# Drosophila melanogaster CG18508 – UPF0729 protein CG18508

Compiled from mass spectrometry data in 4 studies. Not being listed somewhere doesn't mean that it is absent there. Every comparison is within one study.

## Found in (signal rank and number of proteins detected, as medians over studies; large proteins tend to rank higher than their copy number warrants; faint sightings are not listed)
- larva; #1900 of 5100 (2 studies, 510 to 3200)
- testis; #2000 of 5700 (1 study)
- prepupa; #3500 of 6900 (1 study)

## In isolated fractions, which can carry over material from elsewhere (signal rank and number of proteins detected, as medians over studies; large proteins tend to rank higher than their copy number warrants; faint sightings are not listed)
- S2 cells, lipid droplets; #550 of 4100 (1 study)